## ACSM2A – Acyl-coenzyme A synthetase ACSM2A, mitochondrial, Homo sapiens

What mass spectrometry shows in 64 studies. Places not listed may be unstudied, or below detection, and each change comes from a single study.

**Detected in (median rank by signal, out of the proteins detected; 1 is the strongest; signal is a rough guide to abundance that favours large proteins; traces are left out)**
kidney tubulointerstitium [no. 32 of 6800 (1 study)]
tubulointerstitium [no. 24 of 1300 (1 study)]
kidney cortex [no. 98 of 4600 (2 studies, 54 to 140)]
primary hepatocytes [no. 240 of 4900 (3 studies, 90 to 330)]
HepaRG cells [no. 190 of 2200 (3 studies, 93 to 300)]
kidney [no. 250 of 2700 (10 studies, middle half 60 to 470)]
liver [no. 380 of 4700 (20 studies, middle half 290 to 530)]
hepatocyte spheroids [no. 330 of 3200 (3 studies, 140 to 510)]
kidney tubules [no. 470 of 5000 (1 study)]
liver microtissues [no. 260 of 1300 (1 study)]
hepatocytes [no. 420 of 3500 (7 studies, 150 to 840)]
glomerulus [no. 970 of 2500 (2 studies, 650 to 1300)]
metastatic pancreatic ductal adenocarcinoma tumor [no. 1900 of 7000 (1 study)]
urine [no. 1300 of 2300 (1 study)]
liver spheroids [no. 1900 of 3700 (2 studies, 550 to 3300)]
proximal tubular epithelial cells [no. 4000 of 6400 (1 study)]
HepG2 cells [no. 4900 of 8500 (3 studies, 2200 to 5800)]
liver metastasis [no. 4500 of 7000 (1 study)]

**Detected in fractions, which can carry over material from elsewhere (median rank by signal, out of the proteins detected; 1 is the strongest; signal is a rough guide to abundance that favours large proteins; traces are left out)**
liver, mitochondria [no. 40 of 520 (1 study)]
liver, RIPA-soluble fraction [no. 220 of 2200 (1 study)]
liver, RIPA-insoluble fraction [no. 240 of 1600 (1 study)]
liver, low-speed pellet [no. 500 of 3600 (1 study)]
kidney tubulointerstitium, extracellular matrix-enriched fraction [no. 330 of 1500 (1 study)]

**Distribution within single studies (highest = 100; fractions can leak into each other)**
hepatocytes 100, Kupffer cells 4, hepatic stellate cells 1

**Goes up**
human HCC827 lung adenocarcinoma cells; gefitinib-resistant HCC827/GR vs parental HCC827: quantified only in GR resistant (n=3)
culture medium of differentiated human HepaRG cells; 10 µM tebufenpyrad (24 h) vs DMSO solvent control: 4.5-fold (n=3)
fresh-frozen tumour tissue from patients with liver or bile duct cancers; hepatocellular carcinoma vs intrahepatic cholangiocarcinoma on normal liver: 29-fold (n=6)
human PC-3 prostate cancer cells; β-boswellic acid (50 µM, 48 h) vs untreated: 1.7-fold (n=3)

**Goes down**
differentiated human HepaRG hepatocyte-like cells; middle-dose deoxynivalenol vs DMSO vehicle: 1.6-fold (n=4)
differentiated human HepaRG hepatocyte-like cells; high-dose deoxynivalenol vs DMSO vehicle: 2.5-fold (n=4)
adjacent non-tumour kidney tissue from patients with chromophobe renal cell carcinoma; chromophobe renal cell carcinoma tumour vs adjacent healthy kidney tissue: quantified only in healthy kidney (n=10)
formalin-fixed paraffin-embedded kidney explant tissue from humans; diabetic kidney disease vs non-diseased kidney: 1.6-fold (n=5)
liver tissue from patients with hepatocellular carcinoma; hepatocellular carcinoma tumor vs adjacent non-tumor tissue: 4.5-fold (n=124)
liver tissue of hepatocellular carcinoma patients; hepatocellular carcinoma tumor vs matched adjacent non-tumor tissue: 7.2-fold (n=8)
formalin-fixed paraffin-embedded liver tissue from patients with hepatocellular carcinoma; lymphocyte-rich hepatocellular carcinoma vs adjacent normal tissue: 2.3-fold (n=13)
immune cell-depleted cell pellets (tumor, hepatocyte and stromal cells) from liver tissue of patients with hepatocellular carcinoma; hepatocellular carcinoma tumor vs adjacent non-tumorous liver: 2.1-fold (n=29)
RIPA-soluble protein fraction of human liver tissue; severe alcohol-related hepatitis vs healthy liver: 4.1-fold (n=11)
RIPA-soluble protein fraction of human liver tissue; alcohol-related cirrhosis vs healthy liver: 2.3-fold (n=11)
RIPA-insoluble protein fraction of human liver tissue; severe alcohol-related hepatitis vs healthy liver: 3.2-fold (n=11)
RIPA-insoluble protein fraction of human liver tissue; severe alcohol-related hepatitis vs alcohol-related cirrhosis: 1.6-fold (n=11)

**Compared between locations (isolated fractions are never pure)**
Homo sapiens; hepatic stellate cells vs hepatocytes: 560-fold lower (n=3)
Homo sapiens; liver sinusoidal endothelial cells vs hepatocytes: quantified only in Hepatocytes (n=3)